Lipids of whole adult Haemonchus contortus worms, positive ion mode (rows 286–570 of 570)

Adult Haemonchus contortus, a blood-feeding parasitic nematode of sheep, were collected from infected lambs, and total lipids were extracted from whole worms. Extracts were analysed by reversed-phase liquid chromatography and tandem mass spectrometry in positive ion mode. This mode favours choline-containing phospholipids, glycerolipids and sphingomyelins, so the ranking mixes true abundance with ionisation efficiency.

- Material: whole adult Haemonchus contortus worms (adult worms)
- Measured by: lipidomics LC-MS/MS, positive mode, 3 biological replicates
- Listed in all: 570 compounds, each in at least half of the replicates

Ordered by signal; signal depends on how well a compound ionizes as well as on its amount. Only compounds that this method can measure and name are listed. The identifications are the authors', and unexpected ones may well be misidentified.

- TG O-18:1_17:0_18:1
- TG 16:0_18:3_18:0;O
- LPC 20:5
- DG 18:0_22:5
- TG 12:0_16:0_18:2
- TG 18:0_26:0_18:2
- CL 36:4_38:5
- TG 16:0_18:0_18:1;O
- TG 18:0_24:0_18:1
- TG 15:0_18:3_22:6
- PE 22:0_18:1
- LPC 20:1
- TG 12:0_16:0_18:1
- SM 38:0;O3
- PE P-18:1_15:0
- TG 14:0_15:0_18:3
- PE P-16:0_18:2
- TG O-18:1_15:0_18:1
- PE 15:0_18:0
- DG 18:1_22:6
- PE 18:0_22:6
- Cer 19:2;O2/24:0;O
- TG 17:0_22:0_18:1
- CL 36:2_36:4
- TG 24:0_18:1_20:2
- TG 16:0_17:0_20:0
- CE 22:6
- PS 38:4
- TG 18:1_22:5_22:5
- Cer 17:0;O2/26:0;O
- PE 17:0_18:2
- PS 18:0_20:3
- TG 18:0_19:1_20:4
- PE 16:0_18:0
- DG 18:1_18:3
- DG 18:1_22:5
- TG O-17:0_18:0_18:1
- TG O-16:0_16:0_18:2
- TG 22:0_18:2_20:2
- SM 17:1;O2/22:0
- TG O-18:0_18:1_22:6
- DG 17:0_18:1
- LPE 17:0
- Cer 17:1;O2/24:1
- PI-Cer 41:0;3O
- TG 14:0_15:0_16:0
- TG 15:0_18:1_18:0;O
- PE 16:0_18:3
- TG O-18:0_18:1_22:5
- TG O-18:1_15:0_16:0
- DG 18:2_22:6
- PE 38:3
- TG 15:0_29:0_18:1
- SM 44:1;O3
- PC 39:1
- PI-Cer 41:0;2O
- SM 18:1;2O/24:0
- PC 30:0
- TG 17:0_24:0_18:2
- TG 24:0_18:2_18:3
- SM 20:0;O2/16:0
- TG 18:0_22:5_22:6
- DG 18:0_18:0
- PE 15:0_18:2
- LPC 19:1
- SM 18:1;O2/24:1
- SM 40:0;O3
- TG 20:4_20:5_20:5
- TG 15:0_18:2_18:0;O
- TG 12:0_16:0_18:3
- TG O-18:2_16:0_20:4
- Cer 17:0;O3/25:0;O
- TG O-18:1_17:0_18:2
- DG 18:0_22:6
- DG 20:3_20:4
- Cer 18:1;O2/22:0
- TG O-16:0_16:0_20:4
- Cer 17:0;O3/22:0;O
- PE 40:1
- PE P-16:0_15:0
- CL 36:3_38:5
- TG 28:0_18:1_18:1
- TG 20:4_22:5_22:6
- DG 16:0_18:0
- TG 21:0_18:1_18:2
- TG 22:0_18:1_20:5
- PE 44:1
- PC O-35:0
- Cer 20:1;O2/22:0;O
- TG 16:0_16:0_18:0;O
- TG O-16:0_16:0_18:0
- PE P-18:0_22:5
- TG O-17:0_17:0_17:0
- TG 16:0_29:0_18:2
- TG 17:0_24:0_18:1
- Cer 18:1;O2/24:1
- TG 18:1_18:2_26:1
- TG O-19:0_16:0_20:2
- PE P-18:1_20:4
- PS 38:2
- PE P-16:0_20:4
- PC O-36:0
- PE 36:5
- TG 28:0_18:1_18:2
- PE 18:1_18:1
- TG 17:0_26:0_18:2
- Cer 19:2;O2/26:0;O
- SM 37:1;O3
- Cer 17:0;O2/22:0;O
- PE 40:7
- SM 42:2;O2
- CAR 17:0
- DG O-18:0_18:1
- SM 43:2;3O
- SM 39:0;O3
- PE 44:2
- CL 36:5_38:5
- TG O-18:2_16:0_16:0
- TG O-21:0_18:1_18:2
- LPC 22:0
- TG 29:0_18:1_18:1
- Cer 17:1;O2/26:0
- Cer 17:1;O2/22:0
- TG 26:0_18:2_18:3
- DG O-18:1_18:1
- TG O-21:0_18:1_20:2
- LPC 19:0
- TG 29:0_18:1_18:2
- Cer 20:1;O2/24:0;O
- TG 18:3_22:6_18:1;O
- PC O-35:5
- MG 38:2
- TG 13:0_15:0_16:0
- PS 40:5
- LPE 18:3
- DG 20:0_18:1
- LPC 22:4
- PC O-34:5
- TG 23:0_18:1_18:2
- CL 38:5_38:5
- CE 20:4
- TG O-21:0_18:1_20:1
- DG O-18:1_18:2
- TG 16:0_29:0_18:1
- SM 42:0;O3
- SM 35:1;O2
- CAR 20:4
- PI-Cer 43:0;3O
- LPE 26:0
- LPC 16:1
- PI-Cer 39:0;3O
- Cer 20:1;O2/22:0
- LPE O-18:3
- TG 22:0_18:1_22:5
- SM 19:1;O2/16:0
- SM 45:2;3O
- TG 16:0_18:0_22:0
- PI-Cer 43:0;2O
- CE 18:1
- TG O-18:0_16:0_18:0
- TG O-18:0_18:0_20:1
- PE 31:0
- Cer 17:1;O2/28:0;O
- TG 12:0_14:0_18:0
- SM 40:2;3O
- TG 17:0_29:0_18:1
- Cer 17:1;O2/26:1;O
- LPC 20:3
- PI-Cer 41:1;O3
- TG 15:0_18:0_22:0
- TG O-21:0_18:0_18:1
- TG 25:0_18:1_18:2
- SM 42:2;3O
- Cer 18:1;O2/16:0
- PI-Cer 39:1;O3
- PC O-38:6
- CE 18:2
- PS 36:3
- TG 24:0_18:1_22:5
- CAR 20:0
- TG 27:0_18:1_18:2
- TG O-21:0_18:1_19:1
- Cer 17:0;O2/25:0;O
- PE 42:2
- PC 40:4
- SM 50:4;O3
- TG 18:0_29:0_18:1
- PI 37:4
- SM 45:1;O3
- CL 36:2_36:3
- TG 30:0_18:1_18:1
- LPE O-20:1
- CE 20:3
- LPE 22:0
- SM 44:0;O3
- Cer 18:0;O3/24:0
- Cer 16:1;O2/22:0;O
- Cer 19:2;O2/25:0;O
- TG 15:0_18:0_24:0
- PC 36:2
- PC 36:3
- TG 16:0_18:0_24:0
- PI-Cer 43:1;3O
- ST 27:2;O
- PC O-31:4
- DG O-18:0_18:0
- SM 43:4;O3
- PI-Cer 42:0;3O
- LPC 21:0
- SM 33:1;O2
- DG 16:0_16:0
- SM 36:0;O3
- SM 43:2;2O
- PI-Cer 43:1;2O
- SM 35:1;O3
- LPC 26:0
- PE 38:4
- SM 17:1;O2/24:1
- PI 36:5
- TG 12:0_14:0_16:0
- SM 48:2;O3
- LPC 24:0
- PS 38:1
- TG 15:0_18:0_26:0
- PS 40:6
- TG O-21:0_15:0_18:0
- TG 15:0_16:0_29:0
- Cer 20:0;O3/24:0;(2OH)
- SM 45:1;2O
- Cer 17:1;O2/21:0
- PC 37:7
- TG 10:0_14:0_16:0
- SM 60:3;O3
- PI-Cer 42:1;O3
- Cer 20:1;O2/25:0;O
- TG 16:0_17:0_28:0
- SM 34:0;O2
- Cer 18:1;O2/24:0;O
- MG 18:0
- LPE 24:0
- SM 54:4;O3
- CerP 17:1;O2/24:1
- PC 33:4
- LPC 23:0
- SM 17:1;O2/21:0
- TG 16:0_18:0_28:0
- SM 45:0;O3
- Cer 19:0;3O/26:0;(2OH)
- PI-Cer 43:2;O2
- PC O-36:2
- HexCer 45:0;O4
- SM 51:4;3O
- PC O-43:5
- SM 19:2;O2/23:1
- TG 16:0_18:0_29:0
- SM 58:4;O3
- SM 33:0;O2
- PC O-41:4
- SM 59:4;O3
- Cer 20:1;O2/24:1
- Cer 20:1;O2/24:0
- SM 49:3;O3
- SM 54:3;O3
- SM 59:3;O3
- Cer 20:1;O2/25:0
- HexCer 20:1;O2/23:0
- Cer 18:1;O2/17:0
- TG 16:0_18:0_30:0
- SM 47:2;3O
- SM 18:1;O2/22:1
- SM 44:2;2O
- SM 50:1;O3
- HexCer 20:1;2O/24:0
- SM 57:3;O3
- ST 29:2;O
- SM 53:4;O3
- SM 34:1;O3
- SM 34:2;O2
- PS 46:2
- PC O-43:4
- NAE 20:0
- SM 41:4;O3
- SM 56:3;O3
- SM 36:2;O2
- SM 56:4;O3